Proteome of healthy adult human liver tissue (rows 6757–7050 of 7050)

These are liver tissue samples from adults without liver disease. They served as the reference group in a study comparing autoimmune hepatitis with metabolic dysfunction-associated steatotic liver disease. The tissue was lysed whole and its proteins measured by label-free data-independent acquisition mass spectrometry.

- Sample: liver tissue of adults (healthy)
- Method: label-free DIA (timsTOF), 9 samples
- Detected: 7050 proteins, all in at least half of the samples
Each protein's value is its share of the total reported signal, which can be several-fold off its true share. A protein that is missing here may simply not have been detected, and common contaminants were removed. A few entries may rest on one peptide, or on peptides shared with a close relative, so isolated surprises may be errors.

| Symbol | Protein | Abundance (ppm) | Detected in |
| --- | --- | --- | --- |
| TSPAN7 | Tetraspanin-7 | 3.6 | 8/9 |
| ABL2 | Tyrosine-protein kinase ABL2 | 3.6 | 6/9 |
| TOP3B | DNA topoisomerase 3-beta-1 | 3.6 | 6/9 |
| REL | Proto-oncogene c-Rel | 3.6 | 6/9 |
| GPCPD1 | Glycerophosphocholine phosphodiesterase GPCPD1 | 3.6 | 5/9 |
| MALSU1 | Mitochondrial assembly of ribosomal large subunit protein 1 | 3.6 | 8/9 |
| TRMT61B | tRNA (adenine(58)-N(1))-methyltransferase, mitochondrial | 3.6 | 8/9 |
| CPLX1 | Complexin-1 | 3.6 | 9/9 |
| IMP4 | U3 small nucleolar ribonucleoprotein protein IMP4 | 3.6 | 6/9 |
| CHD2 | Chromodomain-helicase-DNA-binding protein 2 | 3.6 | 8/9 |
| AJUBA | LIM domain-containing protein ajuba | 3.6 | 5/9 |
| ALG8 | Alpha-1,3-glucosyltransferase | 3.6 | 6/9 |
| URB1 | Nucleolar pre-ribosomal-associated protein 1 | 3.6 | 8/9 |
| ZNF143 | Zinc finger protein 143 | 3.6 | 6/9 |
| CRYBG1 | Beta/gamma crystallin domain-containing protein 1 | 3.6 | 9/9 |
| ZNF185 | Zinc finger protein 185 | 3.6 | 9/9 |
| SETMAR | Histone-lysine N-methyltransferase SETMAR | 3.5 | 6/9 |
| DCP1A | mRNA-decapping enzyme 1A | 3.5 | 9/9 |
| CR1 | Complement receptor type 1 | 3.5 | 9/9 |
| ZFP91 | E3 ubiquitin-protein ligase ZFP91 | 3.5 | 9/9 |
| FASTKD1 | FAST kinase domain-containing protein 1, mitochondrial | 3.5 | 6/9 |
| RBSN | Rabenosyn-5 | 3.5 | 9/9 |
| SLC13A3 | Na(+)/dicarboxylate cotransporter 3 | 3.5 | 6/9 |
| UBE2E2 | Ubiquitin-conjugating enzyme E2 E2 | 3.5 | 7/9 |
| PLD2 | Phospholipase D2 | 3.5 | 9/9 |
| SETD1A | Histone-lysine N-methyltransferase SETD1A | 3.5 | 8/9 |
| MRFAP1 | MORF4 family-associated protein 1 | 3.5 | 8/9 |
| TMEM87B | Transmembrane protein 87B | 3.5 | 7/9 |
| TMEM115 | Transmembrane protein 115 | 3.5 | 8/9 |
| RASA2 | Ras GTPase-activating protein 2 | 3.5 | 8/9 |
| HDAC5 | Histone deacetylase 5 | 3.5 | 9/9 |
| MSL1 | Male-specific lethal 1 homolog | 3.5 | 8/9 |
| SLC23A2 | Solute carrier family 23 member 2 | 3.5 | 7/9 |
| FBXO6 | F-box only protein 6 | 3.5 | 6/9 |
| TBP/TBPL2 | TATA-box-binding protein | 3.5 | 8/9 |
| SERPINB10 | Serpin B10 | 3.4 | 5/9 |
| ARHGEF4 | Rho guanine nucleotide exchange factor 4 | 3.4 | 8/9 |
| ROGDI | Protein rogdi homolog | 3.4 | 8/9 |
| ZCRB1 | Zinc finger CCHC-type and RNA-binding motif-containing protein 1 | 3.4 | 8/9 |
| CDK5RAP1 | Mitochondrial tRNA methylthiotransferase CDK5RAP1 | 3.4 | 8/9 |
| MAPKAPK3 | MAP kinase-activated protein kinase 3 | 3.4 | 9/9 |
| PROZ | Vitamin K-dependent protein Z | 3.4 | 6/9 |
| PLA2G4A | Cytosolic phospholipase A2 | 3.4 | 5/9 |
| TRMT1L | tRNA (guanine(27)-N(2))-dimethyltransferase | 3.4 | 9/9 |
| SHARPIN | Sharpin | 3.4 | 9/9 |
| ATG13 | Autophagy-related protein 13 | 3.4 | 6/9 |
| SLX9 | Ribosome biogenesis protein SLX9 homolog | 3.4 | 5/9 |
| XAF1 | XIAP-associated factor 1 | 3.4 | 8/9 |
| ZYG11B | Protein zyg-11 homolog B | 3.4 | 8/9 |
| ZC3HAV1L | Zinc finger CCCH-type antiviral protein 1-like | 3.4 | 5/9 |
| UTP25 | U3 small nucleolar RNA-associated protein 25 homolog | 3.3 | 6/9 |
| YTHDC1 | YTH domain-containing protein 1 | 3.3 | 5/9 |
| FGFR2 | Fibroblast growth factor receptor 2 | 3.3 | 6/9 |
| METTL1 | tRNA (guanine-N(7)-)-methyltransferase | 3.3 | 7/9 |
| DDX20 | Probable ATP-dependent RNA helicase DDX20 | 3.3 | 9/9 |
| ESR1 | Estrogen receptor | 3.3 | 7/9 |
| SIKE1 | Suppressor of IKBKE 1 | 3.3 | 7/9 |
| NEGR1 | Neuronal growth regulator 1 | 3.3 | 6/9 |
| CTBP2 | C-terminal-binding protein 2 | 3.3 | 7/9 |
| ZNRF2 | E3 ubiquitin-protein ligase ZNRF2 | 3.3 | 9/9 |
| GRN | Progranulin | 3.3 | 9/9 |
| SAYSD1 | SAYSvFN domain-containing protein 1 | 3.3 | 7/9 |
| MTX3 | Metaxin-3 | 3.3 | 7/9 |
| FAM210A | Protein FAM210A | 3.3 | 6/9 |
| EMILIN2 | EMILIN-2 | 3.3 | 8/9 |
| EP400 | E1A-binding protein p400 | 3.2 | 8/9 |
| FAM117B | Protein FAM117B | 3.2 | 5/9 |
| IRAG1 | Inositol 1,4,5-triphosphate receptor associated 1 | 3.2 | 5/9 |
| ORC3 | Origin recognition complex subunit 3 | 3.2 | 5/9 |
| YAF2 | YY1-associated factor 2 | 3.2 | 9/9 |
| RICTOR | Rapamycin-insensitive companion of mTOR | 3.2 | 9/9 |
| MAP2K5 | Dual specificity mitogen-activated protein kinase kinase 5 | 3.2 | 9/9 |
| PPP2R5B | Serine/threonine-protein phosphatase 2A 56 kDa regulatory subunit beta isoform | 3.2 | 9/9 |
| URB2 | Unhealthy ribosome biogenesis protein 2 homolog | 3.2 | 8/9 |
| TUSC2 | Tumor suppressor candidate 2 | 3.2 | 5/9 |
| TMEM51 | Transmembrane protein 51 | 3.2 | 5/9 |
| NAA30 | N-alpha-acetyltransferase 30 | 3.2 | 7/9 |
| PROCR | Endothelial protein C receptor | 3.2 | 5/9 |
| TXNL4B | Thioredoxin-like protein 4B | 3.1 | 9/9 |
| LRRC58 | Leucine-rich repeat-containing protein 58 | 3.1 | 5/9 |
| IGHV1-18 | Immunoglobulin heavy variable 1-18 | 3.1 | 5/9 |
| INTS14 | Integrator complex subunit 14 | 3.1 | 9/9 |
| LRRK2 | Leucine-rich repeat serine/threonine-protein kinase 2 | 3.1 | 8/9 |
| HPS5 | BLOC-2 complex member HPS5 | 3.1 | 6/9 |
| WRNIP1 | ATPase WRNIP1 | 3.1 | 8/9 |
| FAM219A | Protein FAM219A | 3.1 | 5/9 |
| TIMM17A | Mitochondrial import inner membrane translocase subunit Tim17-A | 3.1 | 8/9 |
| TLE1 | Transducin-like enhancer protein 1 | 3.1 | 7/9 |
| MED26 | Mediator of RNA polymerase II transcription subunit 26 | 3.1 | 7/9 |
| CCDC102A | Coiled-coil domain-containing protein 102A | 3.1 | 6/9 |
| FAM20B | Glycosaminoglycan xylosylkinase | 3.1 | 8/9 |
| DDX55 | ATP-dependent RNA helicase DDX55 | 3.1 | 6/9 |
| ATP5IF1 | ATPase inhibitor, mitochondrial | 3.1 | 9/9 |
| DDX52 | Probable ATP-dependent RNA helicase DDX52 | 3.1 | 6/9 |
| MED12 | Mediator of RNA polymerase II transcription subunit 12 | 3 | 9/9 |
| KDM5A | Lysine-specific demethylase 5A | 3 | 7/9 |
| ACKR1 | Atypical chemokine receptor 1 | 3 | 5/9 |
| EHBP1L1 | EH domain-binding protein 1-like protein 1 | 3 | 9/9 |
| MED17 | Mediator of RNA polymerase II transcription subunit 17 | 3 | 5/9 |
| DDX24 | ATP-dependent RNA helicase DDX24 | 3 | 8/9 |
| DSN1 | Kinetochore-associated protein DSN1 homolog | 3 | 7/9 |
| IFI44 | Interferon-induced protein 44 | 3 | 8/9 |
| UNC93B1 | Protein unc-93 homolog B1 | 3 | 8/9 |
| DNAJC16 | DnaJ homolog subfamily C member 16 | 3 | 7/9 |
| POLR3E | DNA-directed RNA polymerase III subunit RPC5 | 3 | 6/9 |
| INTS12 | Integrator complex subunit 12 | 3 | 9/9 |
| SLC38A2 | Sodium-coupled neutral amino acid symporter 2 | 3 | 8/9 |
| CRACD | Capping protein-inhibiting regulator of actin dynamics | 3 | 5/9 |
| USP33 | Ubiquitin carboxyl-terminal hydrolase 33 | 3 | 8/9 |
| IGLV2-14 | Immunoglobulin lambda variable 2-14 | 3 | 6/9 |
| PTPN18 | protein-tyrosine-phosphatase | 2.9 | 9/9 |
| GEMIN6 | Gem-associated protein 6 | 2.9 | 7/9 |
| IGHV2-5 | Immunoglobulin heavy variable 2-5 | 2.9 | 6/9 |
| RFFL | E3 ubiquitin-protein ligase rififylin | 2.9 | 7/9 |
| CARNMT1 | Carnosine N-methyltransferase | 2.9 | 8/9 |
| MTMR9 | Myotubularin-related protein 9 | 2.9 | 9/9 |
| DMXL2 | DmX-like protein 2 | 2.9 | 6/9 |
| PLCL2 | Inactive phospholipase C-like protein 2 | 2.9 | 7/9 |
| BMPR2 | Bone morphogenetic protein receptor type-2 | 2.9 | 9/9 |
| LGR4 | Leucine-rich repeat-containing G-protein coupled receptor 4 | 2.9 | 6/9 |
| KLHDC10 | Kelch domain-containing protein 10 | 2.9 | 7/9 |
| HMGN2 | Non-histone chromosomal protein HMG-17 | 2.9 | 7/9 |
| FIG4 | Polyphosphoinositide phosphatase | 2.9 | 9/9 |
| IGF2 | Insulin-like growth factor 2 | 2.9 | 5/9 |
| CMTM7 | CKLF-like MARVEL transmembrane domain-containing protein 7 | 2.9 | 5/9 |
| DGCR8 | Microprocessor complex subunit DGCR8 | 2.9 | 6/9 |
| MANEA | Glycoprotein endo-alpha-1,2-mannosidase | 2.8 | 5/9 |
| ZBTB20 | Zinc finger and BTB domain-containing protein 20 | 2.8 | 9/9 |
| SALL1 | Sal-like protein 1 | 2.8 | 5/9 |
| TMEM126B | Complex I assembly factor TMEM126B, mitochondrial | 2.8 | 5/9 |
| ITIH5 | Inter-alpha-trypsin inhibitor heavy chain H5 | 2.8 | 5/9 |
| PIP4P2 | Type 2 phosphatidylinositol 4,5-bisphosphate 4-phosphatase | 2.8 | 6/9 |
| ETFBKMT | Electron transfer flavoprotein beta subunit lysine methyltransferase | 2.8 | 5/9 |
| POLR3B | DNA-directed RNA polymerase III subunit RPC2 | 2.8 | 7/9 |
| CYB5D2 | Neuferricin | 2.8 | 5/9 |
| CTNNAL1 | Alpha-catulin | 2.8 | 5/9 |
| CAMLG | Guided entry of tail-anchored proteins factor CAMLG | 2.8 | 9/9 |
| FGD3 | FYVE, RhoGEF and PH domain-containing protein 3 | 2.7 | 7/9 |
| APOBR | Apolipoprotein B receptor | 2.7 | 8/9 |
| TRMT61A | tRNA (adenine(58)-N(1))-methyltransferase catalytic subunit TRMT61A | 2.7 | 5/9 |
| YIF1B | Protein YIF1B | 2.7 | 9/9 |
| ASRGL1 | Isoaspartyl peptidase/L-asparaginase | 2.7 | 7/9 |
| USP30 | Ubiquitin carboxyl-terminal hydrolase 30 | 2.7 | 8/9 |
| SSNA1 | Microtubule nucleation factor SSNA1 | 2.7 | 9/9 |
| CRTC3 | CREB-regulated transcription coactivator 3 | 2.7 | 5/9 |
| TCEAL3 | Transcription elongation factor A protein-like 3 | 2.7 | 9/9 |
| ESRRA | Steroid hormone receptor ERR1 | 2.6 | 8/9 |
| MAP4K3 | Mitogen-activated protein kinase kinase kinase kinase 3 | 2.6 | 8/9 |
| INTS15 | Integrator complex subunit 15 | 2.6 | 7/9 |
| SMARCA5 | SWI/SNF-related matrix-associated actin-dependent regulator of chromatin subfamily A member 5 | 2.6 | 9/9 |
| WDR45B | WD repeat domain phosphoinositide-interacting protein 3 | 2.6 | 6/9 |
| ITFG2 | KICSTOR complex protein ITFG2 | 2.6 | 7/9 |
| CAAP1 | Caspase activity and apoptosis inhibitor 1 | 2.6 | 6/9 |
| SLC41A3 | Solute carrier family 41 member 3 | 2.6 | 5/9 |
| BOD1L1 | Biorientation of chromosomes in cell division protein 1-like 1 | 2.6 | 8/9 |
| GMIP | GEM-interacting protein | 2.5 | 8/9 |
| PPP3CB | Serine/threonine-protein phosphatase 2B catalytic subunit beta isoform | 2.5 | 7/9 |
| SMG8 | Nonsense-mediated mRNA decay factor SMG8 | 2.5 | 8/9 |
| GAP43 | Neuromodulin | 2.5 | 8/9 |
| RILPL1 | RILP-like protein 1 | 2.5 | 6/9 |
| LYSMD1 | LysM and putative peptidoglycan-binding domain-containing protein 1 | 2.5 | 5/9 |
| SPATS2 | Spermatogenesis-associated serine-rich protein 2 | 2.5 | 5/9 |
| ATP8B1 | Phospholipid-transporting ATPase IC | 2.5 | 5/9 |
| PHLPP1 | PH domain leucine-rich repeat-containing protein phosphatase 1 | 2.4 | 6/9 |
| INS-IGF2 | Insulin, isoform 2 | 2.4 | 7/9 |
| NEK6 | Serine/threonine-protein kinase Nek6 | 2.4 | 6/9 |
| SLC30A5 | Proton-coupled zinc antiporter SLC30A5 | 2.4 | 6/9 |
| GTF3C3 | General transcription factor 3C polypeptide 3 | 2.4 | 8/9 |
| AKAP11 | A-kinase anchor protein 11 | 2.4 | 8/9 |
| SLC3A1 | Amino acid transporter heavy chain SLC3A1 | 2.4 | 5/9 |
| PFKFB2 | 6-phosphofructo-2-kinase/fructose-2,6-bisphosphatase 2 | 2.4 | 5/9 |
| DAXX | Death domain-associated protein 6 | 2.4 | 6/9 |
| PPP1R14A | Protein phosphatase 1 regulatory subunit 14A | 2.4 | 9/9 |
| QTRT2 | Queuine tRNA-ribosyltransferase accessory subunit 2 | 2.3 | 8/9 |
| DGKQ | Diacylglycerol kinase theta | 2.3 | 9/9 |
| GLB1L | Beta-galactosidase-1-like protein | 2.3 | 5/9 |
| ERCC4 | DNA repair endonuclease XPF | 2.3 | 5/9 |
| TGFBRAP1 | Transforming growth factor-beta receptor-associated protein 1 | 2.3 | 6/9 |
| WDR46 | WD repeat domain 46 | 2.3 | 6/9 |
| IRS2 | Insulin receptor substrate 2 | 2.3 | 9/9 |
| GGNBP2 | Gametogenetin-binding protein 2 | 2.3 | 6/9 |
| TRIM15 | E3 ubiquitin-protein ligase TRIM15 | 2.3 | 6/9 |
| NEDD1 | Protein NEDD1 | 2.3 | 8/9 |
| UMAD1 | UBAP1-MVB12-associated (UMA)-domain containing protein 1 | 2.3 | 7/9 |
| WDR6 | tRNA (34-2'-O)-methyltransferase regulator WDR6 | 2.3 | 6/9 |
| SAMD9 | Sterile alpha motif domain-containing protein 9 | 2.3 | 8/9 |
| RHBDF2 | Inactive rhomboid protein 2 | 2.3 | 6/9 |
| ZNF444 | Zinc finger protein 444 | 2.3 | 9/9 |
| ODF2 | Outer dense fiber protein 2 | 2.2 | 6/9 |
| CYP2U1 | Cytochrome P450 2U1 | 2.2 | 6/9 |
| CRPPA | D-ribitol-5-phosphate cytidylyltransferase | 2.2 | 5/9 |
| IRAK1 | Interleukin-1 receptor-associated kinase 1 | 2.1 | 7/9 |
| TRAF3IP3 | TRAF3-interacting JNK-activating modulator | 2.1 | 6/9 |
| MORC2 | ATPase MORC2 | 2.1 | 6/9 |
| RPUSD4 | Pseudouridylate synthase RPUSD4, mitochondrial | 2.1 | 7/9 |
| CD226 | CD226 antigen | 2.1 | 7/9 |
| ADCY9 | Adenylate cyclase type 9 | 2.1 | 6/9 |
| ZMYND11 | Zinc finger MYND domain-containing protein 11 | 2.1 | 8/9 |
| GABPB1 | GA-binding protein subunit beta-1 | 2.1 | 9/9 |
| PAG1 | Phosphoprotein associated with glycosphingolipid-enriched microdomains 1 | 2 | 8/9 |
| ZNF414 | Zinc finger protein 414 | 2 | 7/9 |
| GOLT1B | Vesicle transport protein GOT1B | 2 | 8/9 |
| TFEB | Transcription factor EB | 2 | 8/9 |
| TEF | Thyrotroph embryonic factor | 2 | 6/9 |
| PCDH9 | Protocadherin-9 | 2 | 7/9 |
| LEPROT | Leptin receptor gene-related protein | 2 | 6/9 |
| PYGO2 | Pygopus homolog 2 | 2 | 5/9 |
| SNIP1 | Smad nuclear-interacting protein 1 | 1.9 | 5/9 |
| MCRIP2 | MAPK regulated corepressor interacting protein 2 | 1.9 | 9/9 |
| CTSO | Cathepsin O | 1.9 | 6/9 |
| TGFB1 | Transforming growth factor beta-1 proprotein | 1.9 | 6/9 |
| IGLC7 | Immunoglobulin lambda constant 7 | 1.9 | 9/9 |
| DNLZ | DNL-type zinc finger protein | 1.9 | 5/9 |
| LYST | Lysosomal-trafficking regulator | 1.9 | 5/9 |
| NFKBIE | NF-kappa-B inhibitor epsilon | 1.9 | 8/9 |
| CTTNBP2NL | CTTNBP2 N-terminal-like protein | 1.9 | 8/9 |
| COMP | Cartilage oligomeric matrix protein | 1.9 | 6/9 |
| ST14 | Suppressor of tumorigenicity 14 protein | 1.8 | 5/9 |
| PIK3CD | Phosphatidylinositol 4,5-bisphosphate 3-kinase catalytic subunit delta isoform | 1.8 | 5/9 |
| BMPER | BMP-binding endothelial regulator protein | 1.8 | 6/9 |
| SLC36A1 | Proton-coupled amino acid transporter 1 | 1.8 | 8/9 |
| TSC22D2 | TSC22 domain family protein 2 | 1.8 | 7/9 |
| HERC2 | E3 ubiquitin-protein ligase HERC2 | 1.8 | 7/9 |
| APOL6 | Apolipoprotein L6 | 1.8 | 5/9 |
| TMEM139 | Transmembrane protein 139 | 1.7 | 7/9 |
| CRTC1 | CREB-regulated transcription coactivator 1 | 1.7 | 8/9 |
| DCUN1D3 | DCN1-like protein 3 | 1.7 | 5/9 |
| FAAH2 | Fatty-acid amide hydrolase 2 | 1.7 | 6/9 |
| S100A1 | Protein S100-A1 | 1.7 | 5/9 |
| CEP41 | Centrosomal protein of 41 kDa | 1.7 | 7/9 |
| UPF3A | Regulator of nonsense transcripts 3A | 1.7 | 5/9 |
| PBX2 | Pre-B-cell leukemia transcription factor 2 | 1.7 | 5/9 |
| SP2 | Transcription factor Sp2 | 1.7 | 6/9 |
| YEATS2 | YEATS domain-containing protein 2 | 1.7 | 7/9 |
| PALD1 | Paladin | 1.7 | 5/9 |
| DVL2 | Segment polarity protein dishevelled homolog DVL-2 | 1.6 | 5/9 |
| HID1 | Protein HID1 | 1.6 | 5/9 |
| RNASE1 | Ribonuclease pancreatic | 1.6 | 5/9 |
| SARG | Specifically androgen-regulated gene protein | 1.6 | 6/9 |
| CWF19L2 | CWF19-like protein 2 | 1.6 | 7/9 |
| WDR73 | Integrator complex assembly factor WDR73 | 1.6 | 5/9 |
| FERRY3 | Ferry endosomal RAB5 effector complex subunit 3 | 1.6 | 7/9 |
| CIZ1 | Cip1-interacting zinc finger protein | 1.6 | 7/9 |
| SAMSN1 | SAM domain-containing protein SAMSN-1 | 1.6 | 5/9 |
| CD2 | T-cell surface antigen CD2 | 1.5 | 5/9 |
| LRIF1 | Ligand-dependent nuclear receptor-interacting factor 1 | 1.5 | 8/9 |
| SNX21 | Sorting nexin-21 | 1.5 | 5/9 |
| DOP1A | Protein DOP1A | 1.5 | 5/9 |
| ESS2 | Splicing factor ESS-2 homolog | 1.5 | 5/9 |
| CLIC6 | Chloride intracellular channel protein 6 | 1.5 | 5/9 |
| TATDN3 | Deoxyribonuclease TATDN3 | 1.5 | 5/9 |
| BAZ1A | Bromodomain adjacent to zinc finger domain protein 1A | 1.4 | 7/9 |
| DDX51 | ATP-dependent RNA helicase DDX51 | 1.4 | 5/9 |
| SMIM19 | Small integral membrane protein 19 | 1.4 | 6/9 |
| HERC1 | Probable E3 ubiquitin-protein ligase HERC1 | 1.4 | 6/9 |
| BLOC1S5 | Biogenesis of lysosome-related organelles complex 1 subunit 5 | 1.4 | 6/9 |
| DCP2 | m7GpppN-mRNA hydrolase | 1.4 | 5/9 |
| TRIM38 | E3 ubiquitin-protein ligase TRIM38 | 1.4 | 5/9 |
| ABCA2 | ATP-binding cassette sub-family A member 2 | 1.3 | 5/9 |
| ORC4 | Origin recognition complex subunit 4 | 1.3 | 7/9 |
| PHLDB3 | Pleckstrin homology-like domain family B member 3 | 1.3 | 7/9 |
| FOXA3 | Hepatocyte nuclear factor 3-gamma | 1.3 | 6/9 |
| MMTAG2 | Multiple myeloma tumor-associated protein 2 | 1.3 | 5/9 |
| SMIM29 | Small integral membrane protein 29 | 1.2 | 5/9 |
| RRM1 | Ribonucleoside-diphosphate reductase large subunit | 1.2 | 5/9 |
| GPRIN3 | G protein-regulated inducer of neurite outgrowth 3 | 1.2 | 5/9 |
| VCPKMT | Protein N-lysine methyltransferase METTL21D | 1.2 | 5/9 |
| IRAK1BP1 | Interleukin 1 receptor associated kinase 1 binding protein 1 | 1.2 | 5/9 |
| SNX29 | Sorting nexin-29 | 1.1 | 6/9 |
| PPDPF | Pancreatic progenitor cell differentiation and proliferation factor | 1.1 | 6/9 |
| RAD17 | Cell cycle checkpoint protein RAD17 | 1.1 | 6/9 |
| MYO15B | Unconventional myosin-XVB | 1.1 | 5/9 |
| MIDEAS | Mitotic deacetylase associated SANT domain protein | 1.1 | 5/9 |
| CGREF1 | Cell growth regulator with EF hand domain protein 1 | 1.1 | 6/9 |
| NAF1 | H/ACA ribonucleoprotein complex non-core subunit NAF1 | 1.1 | 5/9 |
| KCTD7 | BTB/POZ domain-containing protein KCTD7 | 1.1 | 6/9 |
| NUPR1 | Nuclear protein 1 | 1.1 | 9/9 |
| MADD | MAP kinase-activating death domain protein | 1.1 | 5/9 |
| MFSD9 | Major facilitator superfamily domain-containing protein 9 | 1 | 5/9 |
| DCBLD1 | Discoidin, CUB and LCCL domain-containing protein 1 | 1 | 5/9 |
| TCN1 | Transcobalamin-1 | 0.94 | 5/9 |
| DHX40 | Probable ATP-dependent RNA helicase DHX40 | 0.88 | 8/9 |
| OGFRL1 | Opioid growth factor receptor-like protein 1 | 0.81 | 5/9 |
| HSD11B2 | 11-beta-hydroxysteroid dehydrogenase type 2 | 0.79 | 5/9 |
| PRKRIP1 | PRKR-interacting protein 1 | 0.79 | 8/9 |
| TUT4 | Terminal uridylyltransferase 4 | 0.78 | 5/9 |
| YIPF2 | Protein YIPF2 | 0.74 | 6/9 |
| MAX | Protein max | 0.67 | 5/9 |
| TTC12 | Tetratricopeptide repeat protein 12 | 0.58 | 5/9 |
| MAGED1 | Melanoma-associated antigen D1 | 0.56 | 5/9 |
| CHSY1 | Chondroitin sulfate synthase 1 | 0.5 | 5/9 |
| KDM1B | Lysine-specific histone demethylase 2 | 0.45 | 5/9 |
| RNF138 | E3 ubiquitin-protein ligase RNF138 | 0.34 | 6/9 |
| MED31 | Mediator of RNA polymerase II transcription subunit 31 | 0.26 | 5/9 |